**TG 48:3**

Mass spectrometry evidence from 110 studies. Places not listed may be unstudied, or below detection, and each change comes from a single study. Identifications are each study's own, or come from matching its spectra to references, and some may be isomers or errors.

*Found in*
* blood plasma (Homo sapiens) | 18 studies
* liver (Mus musculus) | 10 studies
* blood serum (Homo sapiens) | 7 studies
* blood plasma (Mus musculus) | 7 studies
* feces (Homo sapiens) | 4 studies
* cerebral cortex (Mus musculus) | 4 studies
* blood plasma (Rattus norvegicus) | 4 studies
* subcutaneous adipose tissue (Homo sapiens) | 3 studies
* heart (Mus musculus) | 3 studies
* sciatic nerve (Mus musculus) | 3 studies
* breast cancer cell lines (Homo sapiens) | 2 studies
* kidney cancer cell lines (Homo sapiens) | 2 studies
* liver cancer cell lines (Homo sapiens) | 2 studies
* stomach cancer cell lines (Homo sapiens) | 2 studies
* thyroid cancer cells (Homo sapiens) | 2 studies
* urinary tract cancer cells (Homo sapiens) | 2 studies
* visceral adipose tissue (Homo sapiens) | 2 studies
* Huh-7 Lok cells (Homo sapiens) | 2 studies
* liver (Homo sapiens) | 2 studies
* retina (Mus musculus) | 2 studies
* skeletal muscle (Mus musculus) | 2 studies
* basal ganglia (Mus musculus) | 2 studies
* cerebellum (Mus musculus) | 2 studies
* hippocampus (Mus musculus) | 2 studies
* hypothalamus (Mus musculus) | 2 studies
* medulla (Mus musculus) | 2 studies
* midbrain (Mus musculus) | 2 studies
* olfactory bulb (Mus musculus) | 2 studies
* pons (Mus musculus) | 2 studies
* thalamus (Mus musculus) | 2 studies
* lung airways (Mus musculus) | 2 studies
* blood serum (Mus musculus) | 2 studies
* feces (microbial community with Homo sapiens) | 2 studies
* eggs (Aedes albopictus) | 1 study
* blood plasma (Bos taurus) | 1 study
* duodenum (Canis lupus familiaris) | 1 study
* ileum (Canis lupus familiaris) | 1 study
* blood plasma (Canis lupus familiaris) | 1 study
* head (Drosophila melanogaster) | 1 study
* fruit (Fragaria x ananassa) | 1 study
* autonomic ganglia cancer cell lines (Homo sapiens) | 1 study
* biliary tract cancer cell lines (Homo sapiens) | 1 study
* bone cancer cell lines (Homo sapiens) | 1 study
* central nervous system cancer cell lines (Homo sapiens) | 1 study
* endometrium cancer cell lines (Homo sapiens) | 1 study
* haematopoietic and lymphoid cancer cell lines (Homo sapiens) | 1 study
* large intestine cancer cell lines (Homo sapiens) | 1 study
* lung cancer cell lines (Homo sapiens) | 1 study
* esophagus cancer cell lines (Homo sapiens) | 1 study
* ovary cancer cell lines (Homo sapiens) | 1 study
* pancreas cancer cell lines (Homo sapiens) | 1 study
* pleura cancer cell lines (Homo sapiens) | 1 study
* prostate cancer cell lines (Homo sapiens) | 1 study
* salivary gland cancer cell lines (Homo sapiens) | 1 study
* skin cancer cell lines (Homo sapiens) | 1 study
* soft tissue cancer cell lines (Homo sapiens) | 1 study
* upper aerodigestive tract cancer cell lines (Homo sapiens) | 1 study
* MDA-MB-468 cells (Homo sapiens) | 1 study
* adipocytes (Homo sapiens) | 1 study
* Huh7 cells (Homo sapiens) | 1 study
* GSC 8-11 cells (Homo sapiens) | 1 study
* pancreatic cyst fluid (Homo sapiens) | 1 study
* skeletal muscle (Homo sapiens) | 1 study
* muscle (Homo sapiens) | 1 study
* AML cell lines (Homo sapiens) | 1 study
* CML cell lines (Homo sapiens) | 1 study
* Ewing sarcoma cell lines (Homo sapiens) | 1 study
* T-cell lymphoma cell lines (Homo sapiens) | 1 study
* bile duct cancer cell lines (Homo sapiens) | 1 study
* chondrosarcoma cell lines (Homo sapiens) | 1 study
* colorectal cancer cell lines (Homo sapiens) | 1 study
* endometrial cancer cell lines (Homo sapiens) | 1 study
* esophageal cancer cell lines (Homo sapiens) | 1 study
* giant cell tumor cells (Homo sapiens) | 1 study
* other leukemia cell lines (Homo sapiens) | 1 study
* NSCLC cell lines (Homo sapiens) | 1 study
* small cell lung cancer cells (Homo sapiens) | 1 study
* diffuse large B-cell lymphoma cell lines (Homo sapiens) | 1 study
* Hodgkin lymphoma cell lines (Homo sapiens) | 1 study
* medulloblastoma cell lines (Homo sapiens) | 1 study
* melanoma cell lines (Homo sapiens) | 1 study
* mesothelioma cell lines (Homo sapiens) | 1 study
* multiple myeloma cells (Homo sapiens) | 1 study
* neuroblastoma cell lines (Homo sapiens) | 1 study
* osteosarcoma cell lines (Homo sapiens) | 1 study
* ovarian cancer cell lines (Homo sapiens) | 1 study
* pancreatic cancer cell lines (Homo sapiens) | 1 study
* soft tissue sarcoma cells (Homo sapiens) | 1 study
* upper aerodigestive cancer cells (Homo sapiens) | 1 study
* K562 cells (Homo sapiens) | 1 study
* tongue (Homo sapiens) | 1 study
* CD4+ T cells (Homo sapiens) | 1 study
* breast milk (Homo sapiens) | 1 study
* prostate (Homo sapiens) | 1 study
* 22Rv1 cells (Homo sapiens) | 1 study
* BE(2) cells (Homo sapiens) | 1 study
* CHLA-122 cells (Homo sapiens) | 1 study
* hepatocytes (Homo sapiens) | 1 study
* HCT116 cells (Homo sapiens) | 1 study
* brain organoids (Homo sapiens) | 1 study
* intestinal lumen (Homo sapiens) | 1 study
* stool (Homo sapiens) | 1 study
* HEK293T cells (Homo sapiens) | 1 study
* thyroid (Homo sapiens) | 1 study
* aortic valve (Homo sapiens) | 1 study
* Hep3B cells (Homo sapiens) | 1 study
* distal small intestine (Mus musculus) | 1 study
* dorsal root ganglion (Mus musculus) | 1 study
* macrophages (Mus musculus) | 1 study
* epididymal adipose tissue (Mus musculus) | 1 study
* cecum (Mus musculus) | 1 study
* cecum (Mus musculus with Bacteroides thetaiotaomicron) | 1 study
* kidney (Mus musculus) | 1 study
* ear skin (Mus musculus) | 1 study
* blood serum (Mus musculus with Toxoplasma gondii) | 1 study
* heart ventricle (Mus musculus) | 1 study
* MC38 tumor (Mus musculus) | 1 study
* visceral adipose tissue (Mus musculus) | 1 study
* feces (Mus musculus) | 1 study
* CD4+ T cells (Mus musculus) | 1 study
* portal vein plasma (Mus musculus) | 1 study
* cecal contents (Mus musculus) | 1 study
* leaf (Ocimum basilicum) | 1 study
* supraspinatus muscle (Rattus norvegicus) | 1 study
* distal colon (Rattus norvegicus) | 1 study
* colon (Rattus norvegicus) | 1 study
* intestinal neoplasm (Rattus norvegicus) | 1 study
* blood serum (Rattus norvegicus) | 1 study
* gastrocnemius muscle (Rattus norvegicus) | 1 study
* heart (Rattus norvegicus) | 1 study
* kidney (Rattus norvegicus) | 1 study
* lung (Rattus norvegicus) | 1 study
* liver (Rattus norvegicus) | 1 study
* fruit (Solanum lycopersicum) | 1 study

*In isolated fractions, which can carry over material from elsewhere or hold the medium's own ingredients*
* corpus luteum, lipid droplets (Bos taurus) | 1 study
* culture medium (Homo sapiens) | 1 study
* blood plasma, HDL (Homo sapiens) | 1 study
* skeletal muscle, mitochondria (Homo sapiens) | 1 study
* kidney cortex, mitochondria (Rattus norvegicus) | 1 study
* cultured cells, culture medium (Veillonella parvula) | 1 study

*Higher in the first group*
* blood plasma of male C57BL/6 mice; diet reversal to 10% fat vs continued high-fat diet, at 24 weeks: 1.8× (n=8)
* blood plasma of healthy adults in a meal-challenge crossover study; 2 h after GLA-rich meal vs fasting baseline: 7.3× (n=22)
* blood plasma of healthy adults in a meal-challenge crossover study; 2 h after control fat meal vs fasting baseline: 9.6× (n=20)
* blood plasma of healthy adult volunteers; 2 h vs 0 h after a control-fat meal: 9.7× (n=20)
* blood plasma of healthy adult volunteers; 4 h vs 0 h after a control-fat meal: 8.2× (n=20)
* blood plasma of healthy adult volunteers; 2 h vs 0 h after a gamma-linolenic acid (borage oil) meal: 7.9× (n=22)
* blood plasma of healthy adult volunteers; 4 h vs 0 h after a gamma-linolenic acid (borage oil) meal: 6.5× (n=22)
* blood plasma of healthy adults; 2 h after control fat meal vs before the meal: 9.4× (n=20)
* blood plasma of healthy adults; 4 h after control fat meal vs before the meal: 8× (n=20)
* blood plasma of healthy adults; 2 h after GLA-rich borage oil meal vs before the meal: 7.5× (n=22)
* blood plasma of healthy adults; 4 h after GLA-rich borage oil meal vs before the meal: 6× (n=22)
* blood plasma of healthy adults; 2 h vs 0 h after control fat meal: 11× (n=20)
* blood plasma of healthy adults; 4 h vs 0 h after control fat meal: 9× (n=20)
* blood plasma of healthy adults; 2 h vs 0 h after gamma-linolenic acid fat meal: 8.6× (n=22)
* blood plasma of healthy adults; 4 h vs 0 h after gamma-linolenic acid fat meal: 6.5× (n=22)
* blood plasma of healthy adults; 2 h vs 0 h after a control fat meal: 8.7× (n=20)
* blood plasma of healthy adults; 4 h vs 0 h after a control fat meal: 7.6× (n=20)
* blood plasma of healthy adults; 2 h vs 0 h after a gamma-linolenic acid-rich fat meal: 7.2× (n=22)
* blood plasma of healthy adults; 4 h vs 0 h after a gamma-linolenic acid-rich fat meal: 5.7× (n=22)
* blood plasma of healthy adult volunteers; 4 h after GLA fat meal vs baseline: 5.2× (n=22)
* blood plasma of healthy adult volunteers; 2 h after control fat meal vs baseline: 7.8× (n=20)
* blood plasma of healthy adult volunteers; 4 h after control fat meal vs baseline: 6.7× (n=20)
* blood plasma of healthy adult humans; 2 h vs 0 h after control fat meal: 11× (n=20)
* blood plasma of healthy adult humans; 4 h vs 0 h after control fat meal: 9.4× (n=20)
* blood plasma of healthy adult humans; 2 h vs 0 h after gamma-linolenic acid fat meal: 7.7× (n=22)
* blood plasma of healthy adult humans; 4 h vs 0 h after gamma-linolenic acid fat meal: 7.2× (n=22)
* blood plasma of healthy adults; 2 h after control fat meal vs before the meal: 11× (n=20)
* blood plasma of healthy adults; 4 h after control fat meal vs before the meal: 9.2× (n=20)
* blood plasma of healthy adults; 2 h after GLA-rich borage oil meal vs before the meal: 9.1× (n=22)
* blood plasma of healthy adults; 4 h after GLA-rich borage oil meal vs before the meal: 7.1× (n=22)
* blood plasma of healthy adults; 4 h after control fat meal vs before the meal: 8.4× (n=20)
* blood plasma of healthy adults; 4 h after gamma-linolenic acid (borage oil) meal vs before the meal: 6.9× (n=22)
* blood plasma of healthy adult volunteers; enteral nutrition diet vs omnivore diet, day 5: 2.5× (n=9)
* blood plasma of rats fed a high-fat diet; after meal vs before meal, high-fat diet: 2.4× (n=10)
* blood plasma of Ldlr-/- mice fed a high-fat diet enriched in trans unsaturated fatty acids vs blood plasma of Ldlr-/- mice fed a high-fat diet enriched in cis unsaturated fatty acids; trans vs cis unsaturated high-fat diet: 1.9× (n=10)
* human iPSC-derived brain organoids; PTEN, TP53, CDKN2A and CDKN2B knockout vs wild type, both 1 month old: 2.7× (n=5)
* human iPSC-derived brain organoids; PTEN and TP53 knockout vs wild type, both 4 months old: 5× (n=5)
* human iPSC-derived brain organoids; PTEN, TP53, CDKN2A and CDKN2B knockout vs wild type, both 4 months old: 4× (n=5)
* in vitro differentiated CD4+ T cells from wild-type C57BL/6 mice; Th17 conditions vs no added cytokines, wild type: 4.5× (n=3)
* human HCT 116 colon carcinoma cells; outer layer of 3D spheroid vs 2D monolayer: 7.2× (n=4)
* left ventricle heart tissue of mice; infarct region 3 h after ischemia/reperfusion vs sham control: 14× (n=6)
* left ventricle heart tissue of mice; infarct region 24 h after ischemia/reperfusion vs sham control: 2.3× (n=6)
* left ventricle heart tissue of mice; infarct region 7 days after ischemia/reperfusion vs sham control: 1.9× (n=6)
* left ventricle heart tissue of mice; border region 3 h after ischemia/reperfusion vs sham control: 8.3× (n=6)
* human Hep3B cells expressing PNPLA3(I148M); oleic acid (24 h) vs basal medium, in PNPLA3(I148M) cells: 3.1× (n=12)
* cultured primary human hepatocytes; fatty acid-enriched medium vs untreated: 1.9× (n=4)
* liver of male humanized PPARa mice; PFOA vs vehicle: 6.3× (n=5)
* liver of adult male C57BL/6 mice; maternal high-fat diet vs maternal control diet, offspring on control diet: 4.3× (n=5)
* liver of Ldlr-/- mice; trans-fatty-acid vs cis-fatty-acid high-fat diet: 1.8× (n=10)
* left supraspinatus muscle of rats; 10 days after rotator cuff tear vs before tear: 4.7× (n=5)
* left supraspinatus muscle of rats; 30 days after rotator cuff tear vs before tear: 5.7× (n=5)
* left supraspinatus muscle of rats; 60 days after rotator cuff tear vs before tear: 14× (n=5)
* visceral white adipose tissue pools from humans; obese vs lean, visceral depot: 1.9× (n=3)

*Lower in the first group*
* blood plasma of rats; resistant starch diet vs control starch diet: 2.3× (n=7)
* plasma of obese postmenopausal breast cancer survivors on the Ornish diet weight-loss program; 6 months vs baseline on the Ornish diet: 2× (n=10)
* plasma of obese postmenopausal breast cancer survivors on the South Beach diet weight-loss program; 1 month vs baseline on the South Beach diet: 2.6× (n=10)
* blood plasma of male C57BL/6 mice; high-fat diet vs control diet, at 16 weeks: 2.1× (n=10)
* blood plasma of male C57BL/6 mice; high-fat diet vs control diet, at 24 weeks: 2.9× (n=8)
* plasma of 129S6/SvEvTac mice from Taconic Farms; high-fat diet with placebo vs chow diet: 1.8× (n=4)
* blood plasma of rats fed a high-fat diet vs blood plasma of rats fed a low-fat control diet; high-fat diet vs low-fat control diet, before meal: 4.6× (n=10)
* blood plasma of rats fed a high-fat diet vs blood plasma of rats fed a low-fat control diet; high-fat diet vs low-fat control diet, after meal: 1.9× (n=10)
* blood plasma of Ldlr-/- mice fed a high-fat diet enriched in trans unsaturated fatty acids; myriocin vs no myriocin, both on trans-unsaturated high-fat diet: 2.8× (n=10)
* blood plasma of 26-week-old female mice; alkylglycerol diet vs standard chow, in dilated cardiomyopathy: 2× (n=7)
* blood plasma of 26-week-old female mice; alkylglycerol diet vs standard chow, in non-transgenic mice: 1.6× (n=11)
* blood plasma of 26-week-old male mice; alkylglycerol diet vs standard chow, in dilated cardiomyopathy: 1.6× (n=8)
* serum of adult mice; fasted vs fed in TgL mice after tamoxifen: 3.7× (n=4)
* colon of rats; fish oil vs control: 3.2× (n=3)
* colon of rats; fish oil vs no fish oil, both with AOM: 2.5× (n=3)
* dorsal root ganglia of male C57BL/6 mice; diet reversal to 10% fat vs continued high-fat diet, at 24 weeks: 2.2× (n=10)
* ear skin of mice at 8 weeks of age; Spade vs wild type at 8 weeks: 1.6× (n=4)
* ear skin of mice at 10 weeks of age; Spade vs wild type at 10 weeks: 3× (n=3)
* ventricles of 26-week-old female mice; dilated cardiomyopathy vs non-transgenic, both on standard chow: 1.6× (n=8)
* liver of male C57BL/6J mice; aged (112 weeks) vs young (8 weeks): 2.2× (n=5)
* liver of adult male C57BL/6 mice; macrophage Hif1a knockout vs wild type, maternal high-fat diet and control diet for offspring: 4.4× (n=5)